**Dyslexia-associated protein KIAA0319-like protein (KIAA0319L) in Homo sapiens [Q8IZA0] (entries 1 to 201 of 403)**

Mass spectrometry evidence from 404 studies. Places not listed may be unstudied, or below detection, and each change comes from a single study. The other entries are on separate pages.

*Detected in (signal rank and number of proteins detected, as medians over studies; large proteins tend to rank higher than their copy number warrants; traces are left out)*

* germinal vesicle oocytes	#98 of 6000 (1 study)
* blastocyst	#200 of 5800 (1 study)
* 2-cell embryo	#250 of 6100 (1 study)
* urine	#450 of 1500 (9 studies, middle half 300 to 720)
* endothelial colony forming cells	#1100 of 8300 (1 study)
* OVSAHO cells	#1000 of 5000 (1 study)
* KURAMOCHI cells	#1200 of 5100 (1 study)
* IGROV1 cells	#1200 of 5200 (1 study)
* NIH:OVCAR-3 cells	#1300 of 4900 (1 study)
* CaOV3 cells	#1300 of 5000 (1 study)
* proximal tubular epithelial cells	#1600 of 6400 (1 study)
* cerebrospinal fluid	#690 of 1200 (5 studies, 580 to 800)
* tear fluid	#940 of 2100 (2 studies, 940 to 950)
* TT cells	#2000 of 8100 (1 study)
* D283 Med cells	#2200 of 9600 (1 study)
* iPSC-derived myoblasts	#1700 of 5700 (1 study)
* THP-1 macrophages (Homo sapiens with Vaccinia virus)	#2000 of 7200 (1 study)
* Huh7 cells (Homo sapiens with SARS coronavirus)	#1900 of 6500 (1 study)
* Huh7 cells (Homo sapiens with MERS coronavirus)	#2100 of 6900 (1 study)
* SW1463 cells	#2300 of 8600 (1 study)
* COR-L24 cells	#2600 of 8500 (1 study)
* N/TERT-1 keratinocytes	#2400 of 6900 (1 study)
* colon organoids	#2200 of 5400 (2 studies, 1600 to 2700)
* differentiated neural progenitor cells	#2300 of 5900 (1 study)
* Calu-3 cells (Homo sapiens with Severe acute respiratory syndrome coronavirus 2)	#2700 of 7400 (3 studies, 1900 to 3300)
* EBC-1 cells	#2200 of 5000 (2 studies, 1700 to 2600)
* Calu-3 cells	#2700 of 7400 (2 studies, 2200 to 3200)
* pericytes (Homo sapiens with Severe acute respiratory syndrome coronavirus 2)	#2600 of 6500 (1 study)
* prostate cancer organoids	#2800 of 7100 (1 study)
* ARPE-19 cells	#2700 of 6600 (2 studies, 2200 to 3100)
* prostate cancer cells	#3000 of 8400 (2 studies, 1300 to 4800)
* NCI-H1568 cells	#2800 of 7200 (1 study)
* giant cell tumor of bone cells	#2800 of 7000 (1 study)
* placenta barrier model	#2800 of 7000 (1 study)
* iPSC-derived cardiomyocytes	#3500 of 11000 (1 study)
* OVCAR-3 cells	#3100 of 8700 (2 studies, 2400 to 3900)
* liver spheroids	#2600 of 5900 (1 study)
* pericytes (Homo sapiens with Human immunodeficiency virus 1 with Severe acute respiratory syndrome coronavirus 2)	#2700 of 6500 (1 study)
* MCF7 and T47D cells	#2900 of 7400 (1 study)
* renal proximal tubular epithelial cells	#3000 of 7500 (1 study)
* jejunal enterocytes	#2700 of 6200 (1 study)
* prefrontal cortex	#3200 of 8500 (1 study)
* intestinal organoid monolayers (Homo sapiens with microbial community)	#2800 of 6300 (1 study)
* skeletal muscle fibers	#2000 of 3200 (1 study)
* JJN-3 cells	#3200 of 8400 (1 study)
* LNCaP AI cells	#2900 of 6700 (1 study)
* renal proximal tubular epithelial cells (Homo sapiens with BK polyomavirus)	#3100 of 7500 (1 study)
* pancreatic duct-like organoids	#2600 of 5200 (2 studies, 1700 to 3400)
* iPSC-derived astrocytes (Homo sapiens with JC polyomavirus)	#3100 of 7600 (1 study)
* MNT-1 cells	#2700 of 5800 (2 studies, 2200 to 3300)
* A549-ACE2 cells	#2900 of 6300 (1 study)
* iPSC-derived neural cells	#3300 of 8300 (1 study)
* HT-29 cells	#3500 of 9100 (3 studies, 3300 to 3700)
* metastatic pancreatic ductal adenocarcinoma tumor	#3000 of 7000 (1 study)
* BT-20 cells	#3300 of 8100 (1 study)
* induced neurons	#3200 of 7600 (3 studies, 3000 to 4500)
* T47D cells	#2900 of 6200 (2 studies, 2500 to 3300)
* Caco-2 cells (Homo sapiens with Severe acute respiratory syndrome coronavirus 2)	#2900 of 6300 (2 studies, 2600 to 3200)
* Caco-2 cells	#2900 of 6300 (2 studies, 2600 to 3300)
* A549-ACE2 cells (Homo sapiens with Severe acute respiratory syndrome coronavirus 2)	#2900 of 6300 (1 study)
* MCF7 cells	#3200 of 7500 (10 studies, middle half 2900 to 4100)
* astrocytes (Homo sapiens with Human immunodeficiency virus 1 with Severe acute respiratory syndrome coronavirus 2)	#2800 of 5600 (1 study)
* MRC-5 cells (Homo sapiens with Simian adenovirus Y25 with Severe acute respiratory syndrome coronavirus 2)	#2900 of 5900 (1 study)
* HEK293T cells (Homo sapiens with Severe acute respiratory syndrome coronavirus 2)	#2700 of 5200 (1 study)
* enteroids	#3000 of 6300 (1 study)
* K029A cells	#3000 of 6600 (1 study)
* intestinal epithelial cell monolayers	#2800 of 5500 (1 study)
* colorectal cancer organoids	#3000 of 6200 (1 study)
* A-498 cells	#3200 of 7400 (1 study)
* A2780 cells	#3000 of 6300 (2 studies, 940 to 5100)
* iPSC-derived cardioids	#2600 of 4600 (1 study)
* bile duct	#2600 of 4600 (1 study)
* LNCaP cells	#2900 of 6000 (7 studies, 1600 to 5100)
* pericytes	#3100 of 6500 (1 study)
* iPSC-derived neuronal cells	#3400 of 7600 (1 study)
* GSC456 glioblastoma stem cells	#3200 of 7000 (1 study)
* VL-17A cells	#3000 of 6100 (1 study)
* 451Lu cells	#2400 of 4000 (1 study)
* osteosarcoma cells	#3300 of 7100 (1 study)
* astrocytes (Homo sapiens with Severe acute respiratory syndrome coronavirus 2)	#2900 of 5600 (1 study)
* induced hepatocytes	#3000 of 5900 (1 study)
* induced pluripotent stem cells	#3500 of 7700 (8 studies, middle half 2500 to 4200)
* NCI-H929 cells	#3600 of 8500 (1 study)
* kidney	#3200 of 6400 (1 study)
* valve interstitial cells	#3500 of 7600 (1 study)
* BeWo b30 cells	#2500 of 4000 (1 study)
* DAOY cells	#3300 of 7000 (1 study)
* MRC-5 cells	#3100 of 5900 (1 study)
* fibroblasts (Homo sapiens with Human betaherpesvirus 5)	#3300 of 6900 (1 study)
* cultured breast cell line	#3400 of 6900 (1 study)
* RD cells	#3600 of 7700 (2 studies, 3400 to 3700)
* iPSC-derived neurons	#3300 of 6800 (4 studies, 1900 to 5500)
* granulosa cells	#2900 of 5200 (2 studies, 2600 to 3200)
* astrocytes	#3000 of 5600 (1 study)
* WM239A cells	#3400 of 7200 (1 study)
* H441 cells	#3600 of 7700 (2 studies, 3400 to 3700)
* Ishikawa cells	#3400 of 6800 (1 study)
* hTERT RPE-1 cells	#3000 of 5500 (2 studies, 2000 to 4100)
* bone marrow mesenchymal stem cells	#3400 of 7100 (1 study)
* Huh7 cells (Homo sapiens with Severe acute respiratory syndrome coronavirus 2)	#3600 of 7600 (1 study)
* HLE-B3 cells	#2800 of 4600 (1 study)
* HepG2 cells	#3400 of 7000 (16 studies, middle half 2700 to 3800)
* SK-MEL-28 cells	#4300 of 11000 (1 study)
* liver	#3200 of 5800 (6 studies, 2900 to 5500)
* naive pluripotent stem cells	#2700 of 4300 (1 study)
* embryonic stem cells	#3800 of 8100 (4 studies, 3000 to 4600)
* HT-1080 cells	#3900 of 8500 (2 studies, 3700 to 4100)
* SK-BR-3 cells	#3200 of 5700 (2 studies, 3000 to 3300)
* PANC-1 cells	#3600 of 7200 (4 studies, 2000 to 4900)
* SU.86.86 cells	#3800 of 7900 (1 study)
* colon goblet cells	#3500 of 6800 (1 study)
* osteoblasts	#3600 of 7100 (1 study)
* stem cell-derived cerebral organoids	#3200 of 5600 (1 study)
* JHOC-5 cells	#3500 of 6900 (2 studies, 2100 to 5000)
* heart left ventricle	#3500 of 6800 (2 studies, 2800 to 4200)
* MCF10A cells	#3700 of 7300 (4 studies, 950 to 4900)
* LS1034 cells	#3800 of 7900 (1 study)
* BT-474 cells	#3800 of 7700 (2 studies, 2800 to 4700)
* iPSC-derived astrocytes	#3600 of 6900 (3 studies, 2700 to 4300)
* MDA-MB-231 cells	#3700 of 7300 (8 studies, middle half 3200 to 4400)
* VCaP cells	#3400 of 6300 (2 studies, 3000 to 3900)
* BT-549 cells	#3700 of 7200 (2 studies, 3500 to 4000)
* sperm	#2800 of 4000 (3 studies, 650 to 3200)
* cerebral organoids	#3900 of 7800 (1 study)
* KM12 cells	#3300 of 5500 (2 studies, 2300 to 4300)
* myotubes	#3100 of 4800 (1 study)
* 1321N1 cells	#4700 of 11000 (1 study)
* Flp-In 293 cells	#4000 of 7700 (1 study)
* HFFF-TERT fibroblasts (Homo sapiens with Vaccinia virus)	#3500 of 5800 (1 study)
* mesenchymal stem cells	#3800 of 6800 (1 study)
* A549 cells (Homo sapiens with Influenza A virus)	#4300 of 8800 (2 studies, 3000 to 5600)
* kidney tubules	#3200 of 5000 (1 study)
* exocrine pancreas	#3500 of 5800 (2 studies, 2400 to 4600)
* hepatocytes	#3300 of 5200 (2 studies, 3300 to 3400)
* HFFF-TERT fibroblasts	#3500 of 5700 (1 study)
* urothelial cells (Homo sapiens with BK polyomavirus)	#4000 of 7500 (1 study)
* transplanted colon organoids	#3200 of 4700 (1 study)
* HEK293T cells	#4000 of 7200 (14 studies, middle half 3100 to 4900)
* retinal pigment epithelium	#4000 of 7100 (1 study)
* jejunal mucosa	#3800 of 6400 (1 study)
* AGS cells	#3400 of 5300 (3 studies, 3400 to 4900)
* glioma stem cells	#4300 of 8500 (2 studies, 3800 to 4800)
* urothelial cells	#4100 of 7500 (1 study)
* MDA-MB-468 cells	#3800 of 6700 (3 studies, 2700 to 4800)
* colorectal tumor	#4200 of 8000 (2 studies, 3000 to 5400)
* HEK293 cells	#4000 of 7200 (24 studies, middle half 3500 to 4700)
* breast tumor	#3200 of 4600 (1 study)
* LX-2 cells	#4000 of 7300 (2 studies, 3300 to 4800)
* patient-derived tumoroids	#3900 of 6600 (1 study)
* neural stem cells	#4400 of 8400 (2 studies, 4300 to 4500)
* OV231 cells	#4000 of 7200 (1 study)
* myocardium	#3700 of 6000 (1 study)
* Huh7 cells	#4200 of 7500 (8 studies, middle half 3300 to 4600)
* iPSC-derived macrophages	#4600 of 9100 (1 study)
* pancreas	#3500 of 5400 (2 studies, 3100 to 4000)
* SH-SY5Y cells	#4500 of 8600 (8 studies, middle half 3600 to 5000)
* trophoblast stem cells	#3500 of 5200 (2 studies, 3000 to 3900)
* colon mucosa	#3400 of 4900 (1 study)
* TEX cells	#4000 of 6800 (1 study)
* Hs 578T cells	#3700 of 5800 (1 study)
* HCT116 cells	#4400 of 7900 (8 studies, middle half 4000 to 5000)
* fibroblasts	#4200 of 7200 (2 studies, 3400 to 5000)
* MDA-MB-231-LM2 cells	#3700 of 5600 (1 study)
* MIA PaCa-2 cells	#4400 of 7800 (2 studies, 3700 to 5000)
* lentoid bodies	#4600 of 8700 (1 study)
* bone marrow plasma cells	#3900 of 5900 (1 study)
* LM2 cells	#4300 of 7400 (1 study)
* U251 cells	#3700 of 5400 (3 studies, 1800 to 4900)
* GAMG cells	#4300 of 7400 (1 study)
* 293T cells	#4400 of 7600 (1 study)
* KM12C cells	#4200 of 6800 (1 study)
* choroid plexus organoids	#4000 of 6300 (1 study)
* Ewing sarcoma cells	#4300 of 7300 (1 study)
* 293T cells (Homo sapiens with Severe acute respiratory syndrome coronavirus 2)	#4400 of 7600 (1 study)
* OECM-1 cells	#4200 of 6700 (1 study)
* H1299 cells	#4500 of 7500 (2 studies, 3600 to 5300)
* kidney tubular epithelial cells	#4900 of 9200 (1 study)
* THP-1 cells	#4000 of 5900 (3 studies, 2900 to 4500)
* HPAC cells	#4000 of 6100 (1 study)
* HAP1 cells	#4400 of 7200 (5 studies, 2100 to 5900)
* SW1990 cells	#4300 of 7000 (1 study)
* HFFF-TERT fibroblasts (Homo sapiens with Human betaherpesvirus 5)	#4400 of 7000 (2 studies, 3900 to 4800)
* iPSC-derived retinal pigment epithelium	#4500 of 7600 (1 study)
* mesangial cells	#4300 of 6800 (1 study)
* DLD-1 cells	#5000 of 9300 (2 studies, 4800 to 5300)
* HUVEC	#4900 of 8900 (2 studies, 4000 to 5800)
* LS180 cells	#5500 of 11000 (1 study)
* white matter	#4400 of 6900 (1 study)
* SK-N-BE(2) cells	#4600 of 7600 (1 study)
* U-87 MG cells	#4500 of 7400 (1 study)
* RKO cells	#4600 of 7400 (1 study)
* MFM223 and MDA-MB-231 cells	#4400 of 6900 (1 study)
* SW480 cells	#4900 of 8500 (3 studies, 3000 to 5400)
* SUM159PT cells	#4200 of 6400 (2 studies, 3400 to 5000)
* neural progenitor cells	#4600 of 7500 (2 studies, 4300 to 4900)
* K562 cells	#4600 of 7500 (7 studies, 2800 to 5200)
* iPSC-derived endothelial cells	#4400 of 6700 (1 study)
* A549 cells	#4600 of 7500 (12 studies, middle half 4000 to 5000)
* NCI-H2030 cells	#4200 of 6200 (1 study)
* Jurkat cells	#4900 of 8400 (2 studies)
* KYSE-270 cells	#4900 of 8300 (1 study)